Homo sapiens cDNA FLJ56293, highly similar to Transmembrane glycoprotein NMB (B4E3D4)

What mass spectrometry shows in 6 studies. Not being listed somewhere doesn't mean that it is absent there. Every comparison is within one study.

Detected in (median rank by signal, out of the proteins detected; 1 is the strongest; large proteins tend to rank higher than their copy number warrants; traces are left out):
  coronary artery smooth muscle cells [no. 800 of 3600 (2 studies, 130 to 1500)]
  hTERT-BJ-5ta fibroblasts [no. 810 of 2300 (1 study)]
  craniopharyngioma [no. 2100 of 5300 (1 study)]
  neutrophils [no. 1500 of 2500 (1 study)]

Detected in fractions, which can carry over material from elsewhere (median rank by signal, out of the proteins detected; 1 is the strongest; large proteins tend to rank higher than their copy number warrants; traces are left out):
  monocyte-derived macrophages, cell surface [no. 42 of 890 (1 study)]

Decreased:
  interferon gamma (M1 polarisation) vs M-CSF-only control [surface proteins of human monocyte-derived macrophages differentiated in culture from CD14+ blood monocytes]: 8.3x (n=2)
  interleukin-4 (M2a polarisation) vs M-CSF-only control [surface proteins of human monocyte-derived macrophages differentiated in culture from CD14+ blood monocytes]: 1.9x (n=2)